## Cytochrome bo(3) ubiquinol oxidase subunit 1 (KPHS_11330) in Klebsiella pneumoniae

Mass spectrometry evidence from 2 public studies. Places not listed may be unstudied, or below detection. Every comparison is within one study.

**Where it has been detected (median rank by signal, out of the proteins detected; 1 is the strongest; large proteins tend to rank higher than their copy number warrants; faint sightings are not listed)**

* cultured cells [rank 790 of 1900 (2 studies, 260 to 1300)]

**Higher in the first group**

* lyophilized vs flash-frozen cell pellets before bead-beating — cultured Klebsiella pneumoniae multi-drug resistant clinical isolate KC32 cells grown in LB broth — 2.2× (n=5)
* lyophilized vs flash-frozen cell pellets before bead-beating — cultured Klebsiella pneumoniae multi-drug resistant clinical isolate KC89 cells grown in LB broth — 2.7× (n=3)